**CDC40, Pre-mRNA-processing factor 17, Saccharomyces cerevisiae**

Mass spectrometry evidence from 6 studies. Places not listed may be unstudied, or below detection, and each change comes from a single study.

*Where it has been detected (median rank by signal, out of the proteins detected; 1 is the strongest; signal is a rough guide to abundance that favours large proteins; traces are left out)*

- cultured cells	no. 2600 of 4000 (3 studies, 2300 to 2800)

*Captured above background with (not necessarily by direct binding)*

- anti-HA pull-downs from Saccharomyces cerevisiae cell lysates; HA-PUB1 mutant N pull-down vs background control pull-down: 2.3-fold (n=5)
- TAP pull-downs from Saccharomyces cerevisiae BY4741 cells grown in YPD; Prp43-TAP pull-down vs untagged control pull-down: quantified only in Prp43-TAP (n=4)

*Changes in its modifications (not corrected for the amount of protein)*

- T9 phosphorylation (P40968): Saccharomyces cerevisiae cells grown in synthetic dextrose complete medium; rapamycin for 1 h vs untreated, in npr1 deletion cells: 3.8-fold lower (n=3)